TMX4 (Thioredoxin related transmembrane protein 4), Equus caballus [A0A3Q2I5L9]

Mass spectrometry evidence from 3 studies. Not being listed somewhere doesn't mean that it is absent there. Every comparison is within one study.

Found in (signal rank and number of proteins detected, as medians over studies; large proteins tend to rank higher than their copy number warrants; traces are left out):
* right ventricle  rank 840 of 4600 (1 study)
* right atrium  rank 810 of 3900 (2 studies, 570 to 1100)
* left atrium  rank 890 of 4500 (1 study)
* left ventricle  rank 930 of 4500 (1 study)
* superficial digital flexor tendon  rank 1200 of 4600 (1 study)
* deep digital flexor tendon  rank 1400 of 3900 (1 study)
* common digital extensor tendon  rank 1500 of 3800 (1 study)